Title: Arabidopsis thaliana SKU5, Monocopper oxidase-like protein SKU5

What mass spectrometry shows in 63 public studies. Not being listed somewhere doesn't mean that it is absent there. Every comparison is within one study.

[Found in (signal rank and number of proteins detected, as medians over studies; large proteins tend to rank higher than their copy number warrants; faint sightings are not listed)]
  leaf epidermis | no. 180 of 3700 (1 study)
  leaf epidermis (Arabidopsis thaliana with Fusarium graminearum) | no. 180 of 3600 (1 study)
  cultured cells | no. 390 of 5100 (2 studies, 330 to 440)
  shoot | no. 470 of 4400 (5 studies, 410 to 1100)
  dry seed | no. 420 of 2800 (1 study)
  cell suspension culture | no. 720 of 4800 (1 study)
  root | no. 790 of 5700 (6 studies, 320 to 1200)
  leaf trichomes | no. 340 of 940 (1 study)
  seed | no. 820 of 4600 (2 studies, 790 to 840)
  whole plant | no. 880 of 4600 (5 studies, 380 to 1400)
  seedling | no. 950 of 3800 (17 studies, middle half 630 to 1100)
  leaf | no. 750 of 2300 (14 studies, middle half 490 to 950)
  rosette | no. 820 of 2500 (5 studies, 460 to 1400)
  seedling (Arabidopsis thaliana with Actinacidiphila cocklensis) | no. 1000 of 2400 (1 study)
  seedling (Arabidopsis thaliana with Actinacidiphila bryophytorum) | no. 1000 of 2400 (1 study)

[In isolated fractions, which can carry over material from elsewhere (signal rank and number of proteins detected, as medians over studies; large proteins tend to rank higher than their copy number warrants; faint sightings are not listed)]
  cultured cells, clathrin-coated vesicles | no. 35 of 3400 (1 study)
  leaf apoplast, apoplastic fluid (Arabidopsis thaliana with Albugo laibachii) | no. 90 of 2000 (1 study)
  leaf apoplast, apoplastic fluid | no. 100 of 1800 (1 study)
  root, plasma membrane | no. 220 of 4800 (1 study)
  leaf apoplast, apoplastic fluid (Arabidopsis thaliana with Albugo candida) | no. 140 of 2000 (1 study)
  leaf, Golgi apparatus | no. 120 of 730 (1 study)
  hypocotyl, membranes | no. 160 of 910 (1 study)
  leaf, membranes | no. 280 of 2000 (2 studies, 140 to 410)
  leaf, apoplastic fluid | no. 230 of 1300 (1 study)
  leaf, cell wall | no. 330 of 2300 (1 study)
  hypocotyl, cytosol | no. 490 of 2900 (1 study)
  seed, monosomes | no. 1200 of 6300 (1 study)
  seed, polysomes | no. 1300 of 5300 (1 study)

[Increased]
  cold (5 °C, 7 days) at low light vs 20 °C at standard light, both with dexamethasone [leaves of hydroponically grown Arabidopsis thaliana Col-0 wild-type plants]: 3.2x
  cold (5 °C, 7 days) in the dark vs 20 °C at standard light, both with dexamethasone [leaves of hydroponically grown Arabidopsis thaliana Col-0 wild-type plants]: 2.4x
  Cvi-0 vs Col-0, imbibed seeds, monosomal fraction [seeds of Arabidopsis thaliana accession Cvi-0 vs seeds of Arabidopsis thaliana accession Col-0]: 1.7x (n=3)
  chs5 mutant vs Col-0 wild type, both mock-inoculated [axenic Arabidopsis thaliana seedlings grown in vitro for 24 days]: 1.7x (n=3)
  carbon starvation vs control with carbon [Arabidopsis thaliana Col-0 plants]: 1.7x (n=4)

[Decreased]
  lincomycin vs untreated, in Col-0 [6-day-old Arabidopsis thaliana Col-0 seedlings]: 1.6x (n=3)
  var1-1 mutant vs wild type, under cold stress at 12 °C [whole Arabidopsis thaliana plants]: 1.7x (n=3)